== Mus musculus Neurl3 E3 ubiquitin-protein ligase NEURL3 [Q8CJC5] ==

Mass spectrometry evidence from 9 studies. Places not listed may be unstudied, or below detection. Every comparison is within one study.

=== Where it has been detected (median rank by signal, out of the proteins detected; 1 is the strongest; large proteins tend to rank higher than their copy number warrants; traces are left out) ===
- blood myeloid cells | #2200 of 6000 (1 study)
- colon epithelium (Mus musculus with Citrobacter rodentium) | #3500 of 6300 (1 study)
- intestinal epithelial cells | #4600 of 7300 (1 study)
- colon epithelial cells | #5200 of 7700 (1 study)

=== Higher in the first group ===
- Compound 27 Elovl1 inhibitor (5 days) vs vehicle, in cytoplasmic fraction of bone marrow cells from INR leukemic mice co-cultured with bone marrow endothelial cells: 2× (n=3)
- DSS colitis day 10 vs healthy, in decellularized extracellular matrix of colon from mice: 2.4× (n=5)
- wild-type C. rodentium-attached cells (6 dpi) vs uninfected, in EpCAM+ colonic epithelial cells sorted from distal colon of C57BL/6 mice: 2.4× (n=3)
- CRM12 C. rodentium-attached cells (6 dpi) vs uninfected, in EpCAM+ colonic epithelial cells sorted from distal colon of C57BL/6 mice: 2.9× (n=3)
- C. rodentium-attached vs non-attached cells, wild-type infection at 6 dpi, in EpCAM+ colonic epithelial cells sorted from distal colon of C57BL/6 mice: 1.8× (n=3)
- C. rodentium-attached vs non-attached cells, CRM12 infection at 6 dpi, in EpCAM+ colonic epithelial cells sorted from distal colon of C57BL/6 mice: 2× (n=3)

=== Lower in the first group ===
- LPS plus dexamethasone vs LPS alone (24 h), in bone marrow-derived macrophages differentiated in vitro with M-CSF from C57BL/6J mice: 2.6× (n=4)

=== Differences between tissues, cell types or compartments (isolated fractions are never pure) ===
- MoVes vs small EVs, in extracellular vesicles from mouse 4T1 breast cancer cells: 2.2× lower (n=3)